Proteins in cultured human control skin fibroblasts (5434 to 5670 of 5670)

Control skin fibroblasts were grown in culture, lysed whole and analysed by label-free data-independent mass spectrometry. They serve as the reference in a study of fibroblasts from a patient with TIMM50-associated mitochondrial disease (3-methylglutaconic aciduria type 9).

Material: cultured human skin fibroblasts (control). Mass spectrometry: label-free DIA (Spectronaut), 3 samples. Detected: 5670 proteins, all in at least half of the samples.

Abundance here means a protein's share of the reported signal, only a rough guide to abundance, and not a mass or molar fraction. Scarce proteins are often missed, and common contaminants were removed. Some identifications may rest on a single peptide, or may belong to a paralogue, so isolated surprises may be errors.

• CYTH1 [Q15438] — 3.4 ppm
• PTPRM [P28827] — 3.4 ppm, found in 2 of 3
• TRIM11 [Q96F44] — 3.4 ppm, found in 2 of 3
• CYB5R2 [Q6BCY4] — 3.4 ppm
• WDSUB1 [Q8N9V3] — 3.4 ppm, found in 2 of 3
• CDIPT [O14735] — 3.4 ppm
• KCTD10 [Q9H3F6] — 3.4 ppm, found in 2 of 3
• SRFBP1 [Q8NEF9] — 3.4 ppm, found in 2 of 3
• RBIS [Q8N0T1] — 3.4 ppm
• PRIM1 [P49642] — 3.4 ppm
• PNPLA2 [Q96AD5] — 3.4 ppm, found in 2 of 3
• TNRC6A [Q8NDV7] — 3.3 ppm
• ARPP19 [P56211] — 3.3 ppm
• GIGYF1 [O75420] — 3.3 ppm, found in 2 of 3
• SH3BP5L [Q7L8J4] — 3.3 ppm, found in 2 of 3
• ADCY7 [P51828] — 3.3 ppm
• SLC38A9 [Q8NBW4] — 3.3 ppm
• TSKU [Q8WUA8] — 3.3 ppm
• BBS9 [Q3SYG4] — 3.3 ppm, found in 2 of 3
• LY96 [Q9Y6Y9] — 3.3 ppm
• PDK2 [Q15119] — 3.3 ppm
• TAOK2 [Q9UL54] — 3.3 ppm
• MAPK12 [P53778] — 3.3 ppm
• LTBP3 [Q9NS15] — 3.3 ppm, found in 2 of 3
• NHS [Q6T4R5] — 3.2 ppm, found in 2 of 3
• CCDC97 [Q96F63] — 3.2 ppm, found in 2 of 3
• CEP250 [Q9BV73] — 3.2 ppm
• SP3 [Q02447] — 3.2 ppm
• SPG7 [Q9UQ90] — 3.2 ppm
• PRKRA [O75569] — 3.2 ppm, found in 2 of 3
• RIOK2 [Q9BVS4] — 3.2 ppm
• FMNL2 [Q96PY5] — 3.2 ppm
• WAC [Q9BTA9] — 3.2 ppm
• RACGAP1 [Q9H0H5] — 3.2 ppm
• SLC35G2 [Q8TBE7] — 3.2 ppm, found in 2 of 3
• HDDC3 [Q8N4P3] — 3.2 ppm, found in 2 of 3
• PIK3CD [O00329] — 3.1 ppm
• LAMP2 [P13473] — 3.1 ppm
• PARD3 [Q8TEW0] — 3.1 ppm
• JAM2 [P57087] — 3.1 ppm, found in 2 of 3
• KMT2A [Q03164] — 3.1 ppm
• NCAPG2 [Q86XI2] — 3.1 ppm, found in 2 of 3
• YEATS4 [O95619] — 3.1 ppm, found in 2 of 3
• NUDT12 [Q9BQG2] — 3.1 ppm, found in 2 of 3
• ASH2L [Q9UBL3] — 3.1 ppm
• USP46 [P62068] — 3 ppm, found in 2 of 3
• PPP2R5C [Q13362] — 3 ppm
• SORBS3 [O60504] — 3 ppm, found in 2 of 3
• QSOX1 [O00391] — 3 ppm
• CEP131 [Q9UPN4] — 3 ppm
• HAUS4 [Q9H6D7] — 3 ppm, found in 2 of 3
• SIPA1L1 [O43166] — 3 ppm, found in 2 of 3
• RFC3 [P40938] — 3 ppm
• ENAH [Q8N8S7] — 3 ppm
• SESN1 [Q9Y6P5] — 3 ppm, found in 2 of 3
• COA1 [Q9GZY4] — 3 ppm
• ASB6 [Q9NWX5] — 3 ppm, found in 2 of 3
• PTCD1 [O75127] — 3 ppm
• EML4 [Q9HC35] — 3 ppm
• NID2 [Q14112] — 3 ppm, found in 2 of 3
• SGMS2 [Q8NHU3] — 3 ppm
• CAMK4 [Q16566] — 2.9 ppm
• SLC25A17 [O43808] — 2.9 ppm
• IFRD1 [O00458] — 2.9 ppm
• NEK1 [Q96PY6] — 2.9 ppm
• PAXBP1 [Q9Y5B6] — 2.9 ppm, found in 2 of 3
• KCNQ5 [Q9NR82] — 2.9 ppm, found in 2 of 3
• CCNY [Q8ND76] — 2.9 ppm
• SKI [P12755] — 2.9 ppm, found in 2 of 3
• NIPBL [Q6KC79] — 2.9 ppm
• HERC2 [O95714] — 2.9 ppm
• ANKLE2 [Q86XL3] — 2.9 ppm
• IRAK1 [P51617] — 2.9 ppm, found in 2 of 3
• C1orf43 [Q9BWL3] — 2.9 ppm, found in 2 of 3
• ALCAM [Q13740] — 2.8 ppm, found in 2 of 3
• NFXL1 [Q6ZNB6] — 2.8 ppm
• NAF1 [Q96HR8] — 2.8 ppm, found in 2 of 3
• PLA2G12A [Q9BZM1] — 2.8 ppm, found in 2 of 3
• FBXO44 [Q9H4M3] — 2.8 ppm, found in 2 of 3
• TCEAL1 [Q15170] — 2.8 ppm
• DYNC2H1 [Q8NCM8] — 2.8 ppm
• FIP1L1 [Q6UN15] — 2.8 ppm, found in 2 of 3
• SYNM [O15061] — 2.7 ppm, found in 2 of 3
• OPHN1 [O60890] — 2.7 ppm, found in 2 of 3
• UBL7 [Q96S82] — 2.7 ppm
• LRIG3 [Q6UXM1] — 2.7 ppm
• HMGN5 [P82970] — 2.7 ppm, found in 2 of 3
• ARNT [P27540] — 2.7 ppm
• HSPB3 [Q12988] — 2.7 ppm, found in 2 of 3
• B3GNT9 [Q6UX72] — 2.7 ppm, found in 2 of 3
• GDPGP1 [Q6ZNW5] — 2.7 ppm
• CEP192 [Q8TEP8] — 2.7 ppm, found in 2 of 3
• CCP110 [O43303] — 2.6 ppm, found in 2 of 3
• FRA10AC1 [Q70Z53] — 2.6 ppm, found in 2 of 3
• MRGBP [Q9NV56] — 2.6 ppm
• CADM1 [Q9BY67] — 2.6 ppm, found in 2 of 3
• MBD3 [O95983] — 2.6 ppm
• LYZ [P61626] — 2.6 ppm, found in 2 of 3
• RNFT1 [Q5M7Z0] — 2.6 ppm
• SEPTIN10 [Q9P0V9] — 2.6 ppm
• C2CD2 [Q9Y426] — 2.6 ppm
• HAUS5 [O94927] — 2.6 ppm, found in 2 of 3
• TNFAIP8 [O95379] — 2.6 ppm, found in 2 of 3
• MTPAP [Q9NVV4] — 2.6 ppm
• RBKS [Q9H477] — 2.6 ppm
• FBXO45 [P0C2W1] — 2.5 ppm
• PRKACA [P17612] — 2.5 ppm, found in 2 of 3
• POLR1B [Q9H9Y6] — 2.5 ppm
• ZNF384 [Q8TF68] — 2.5 ppm, found in 2 of 3
• PIBF1 [Q8WXW3] — 2.5 ppm, found in 2 of 3
• KIAA1549 [Q9HCM3] — 2.5 ppm, found in 2 of 3
• APPBP2 [Q92624] — 2.5 ppm
• ZNF512B [Q96KM6] — 2.4 ppm
• TNK2 [Q07912] — 2.4 ppm
• EDEM2 [Q9BV94] — 2.4 ppm
• VARS2 [Q5ST30] — 2.4 ppm
• HAUS3 [Q68CZ6] — 2.4 ppm
• ZHX3 [Q9H4I2] — 2.4 ppm, found in 2 of 3
• ZBTB20 [Q9HC78] — 2.4 ppm
• STMN1 [P16949] — 2.4 ppm, found in 2 of 3
• DOCK6 [Q96HP0] — 2.4 ppm, found in 2 of 3
• CEP55 [Q53EZ4] — 2.3 ppm, found in 2 of 3
• CHD8 [Q9HCK8] — 2.3 ppm
• PES1 [O00541] — 2.3 ppm
• METAP2 [P50579] — 2.3 ppm
• ANKS1A [Q92625] — 2.3 ppm
• PRKCD [Q05655] — 2.3 ppm
• KIT [P10721] — 2.3 ppm, found in 2 of 3
• ENPP4 [Q9Y6X5] — 2.3 ppm, found in 2 of 3
• PLCG1 [P19174] — 2.3 ppm, found in 2 of 3
• ATG4C [Q96DT6] — 2.3 ppm
• MRTFA [Q969V6] — 2.2 ppm
• SYNPO [Q8N3V7] — 2.2 ppm, found in 2 of 3
• MON1A [Q86VX9] — 2.2 ppm
• ZNF787 [Q6DD87] — 2.2 ppm
• CLCN7 [P51798] — 2.2 ppm, found in 2 of 3
• POM121C [A8CG34] — 2.2 ppm, found in 2 of 3
• GMIP [Q9P107] — 2.2 ppm
• TDP2 [O95551] — 2.2 ppm
• TRIM33 [Q9UPN9] — 2.2 ppm, found in 2 of 3
• TMEM208 [Q9BTX3] — 2.2 ppm, found in 2 of 3
• BCL9L [Q86UU0] — 2.2 ppm, found in 2 of 3
• CHD1 [O14646] — 2.2 ppm
• RNF220 [Q5VTB9] — 2.2 ppm, found in 2 of 3
• UNC119 [Q13432] — 2.2 ppm
• CDK13 [Q14004] — 2.2 ppm
• FARP2 [O94887] — 2.1 ppm
• CPEB4 [Q17RY0] — 2.1 ppm
• ESS2 [Q96DF8] — 2.1 ppm, found in 2 of 3
• CUL7 [Q14999] — 2.1 ppm
• DMPK [Q09013] — 2.1 ppm, found in 2 of 3
• TPCN1 [Q9ULQ1] — 2.1 ppm
• MINDY1 [Q8N5J2] — 2.1 ppm, found in 2 of 3
• ZNF511 [Q8NB15] — 2.1 ppm
• METAP1D [Q6UB28] — 2.1 ppm
• RPL36AL [Q969Q0] — 2.1 ppm, found in 2 of 3
• CNOT7 [Q9UIV1] — 2.1 ppm
• IPO5 [O00410] — 2 ppm, found in 2 of 3
• ST3GAL4 [Q11206] — 2 ppm
• HNRNPK [P61978] — 2 ppm, found in 2 of 3
• RNASEH1 [O60930] — 2 ppm, found in 2 of 3
• H3C15 [Q71DI3] — 2 ppm
• PNISR [Q8TF01] — 2 ppm, found in 2 of 3
• ZMYM3 [Q14202] — 2 ppm
• MDC1 [Q14676] — 1.9 ppm
• PSMG4 [Q5JS54] — 1.9 ppm
• PRICKLE2 [Q7Z3G6] — 1.9 ppm, found in 2 of 3
• TBL1X [O60907] — 1.9 ppm, found in 2 of 3
• APC [P25054] — 1.9 ppm
• THADA [Q6YHU6] — 1.9 ppm, found in 2 of 3
• PDSS2 [Q86YH6] — 1.9 ppm
• SPC24 [Q8NBT2] — 1.9 ppm, found in 2 of 3
• ISOC2 [Q96AB3] — 1.9 ppm, found in 2 of 3
• TMEM68 [Q96MH6] — 1.8 ppm, found in 2 of 3
• PXN [P49023] — 1.8 ppm
• WDR83 [Q9BRX9] — 1.8 ppm
• PRKRIP1 [Q9H875] — 1.8 ppm, found in 2 of 3
• COL5A3 [P25940] — 1.8 ppm, found in 2 of 3
• NDUFAF6 [Q330K2] — 1.8 ppm, found in 2 of 3
• TCEAL3 [Q969E4] — 1.8 ppm
• PHF21A [Q96BD5] — 1.8 ppm
• URGCP [Q8TCY9] — 1.8 ppm, found in 2 of 3
• DNAJB2 [P25686] — 1.8 ppm
• TRPM7 [Q96QT4] — 1.7 ppm, found in 2 of 3
• SMG7 [Q92540] — 1.7 ppm
• SDC2 [P34741] — 1.7 ppm
• RNF121 [Q9H920] — 1.7 ppm, found in 2 of 3
• CTNNAL1 [Q9UBT7] — 1.7 ppm, found in 2 of 3
• OCIAD2 [Q56VL3] — 1.7 ppm
• SP2 [Q02086] — 1.7 ppm
• PCM1 [Q15154] — 1.7 ppm
• BAZ2A [Q9UIF9] — 1.6 ppm, found in 2 of 3
• ISCA1 [Q9BUE6] — 1.6 ppm, found in 2 of 3
• ANGEL2 [Q5VTE6] — 1.6 ppm
• FSD1 [Q9BTV5] — 1.6 ppm, found in 2 of 3
• NDUFS7 [O75251] — 1.6 ppm
• GYS1 [P13807] — 1.5 ppm, found in 2 of 3
• ERCC1 [P07992] — 1.5 ppm
• NHEJ1 [Q9H9Q4] — 1.5 ppm
• KIFC1 [Q9BW19] — 1.5 ppm, found in 2 of 3
• GLO1 [Q04760] — 1.5 ppm, found in 2 of 3
• RPAP2 [Q8IXW5] — 1.5 ppm
• MLH1 [P40692] — 1.5 ppm
• TRAF3 [Q13114] — 1.5 ppm
• RIF1 [Q5UIP0] — 1.5 ppm, found in 2 of 3
• TFPI2 [P48307] — 1.4 ppm
• MOSPD1 [Q9UJG1] — 1.4 ppm
• ANK1 [P16157] — 1.4 ppm, found in 2 of 3
• KCTD7 [Q96MP8] — 1.4 ppm
• DHCR24 [Q15392] — 1.3 ppm, found in 2 of 3
• CTIF [O43310] — 1.2 ppm, found in 2 of 3
• LPXN [O60711] — 1.2 ppm, found in 2 of 3
• FAM107B [Q9H098] — 1.2 ppm, found in 2 of 3
• BCAR3 [O75815] — 1.2 ppm, found in 2 of 3
• SDCCAG8 [Q86SQ7] — 1.1 ppm, found in 2 of 3
• MAN2A2 [P49641] — 1.1 ppm
• COMMD2 [Q86X83] — 1.1 ppm, found in 2 of 3
• PAM [P19021] — 1.1 ppm, found in 2 of 3
• BRD9 [Q9H8M2] — 1 ppm
• RTN3 [O95197] — 0.98 ppm, found in 2 of 3
• TENT4B [Q8NDF8] — 0.94 ppm, found in 2 of 3
• ATP5F1C [P36542] — 0.94 ppm
• MTA1 [Q13330] — 0.91 ppm, found in 2 of 3
• ITSN2 [Q9NZM3] — 0.91 ppm, found in 2 of 3
• CPT1C [Q8TCG5] — 0.89 ppm, found in 2 of 3
• KIF14 [Q15058] — 0.88 ppm, found in 2 of 3
• CCNK [O75909] — 0.86 ppm, found in 2 of 3
• CHD3 [Q12873] — 0.73 ppm
• NOTCH1 [P46531] — 0.72 ppm, found in 2 of 3
• AGFG2 [O95081] — 0.71 ppm, found in 2 of 3
• POLR2J/POLR2J2/POLR2J3 [P52435] — 0.69 ppm, found in 2 of 3
• MAP4K3 [Q8IVH8] — 0.68 ppm, found in 2 of 3
• MT2A/MT1E/MT1G/… [P02795] — 0.66 ppm
• DNAJA3 [Q96EY1] — 0.65 ppm, found in 2 of 3
• SUN1 [O94901] — 0.49 ppm, found in 2 of 3
• DLG1 [Q12959] — 0.45 ppm, found in 2 of 3
• FKBP11 [Q9NYL4] — 0.18 ppm, found in 2 of 3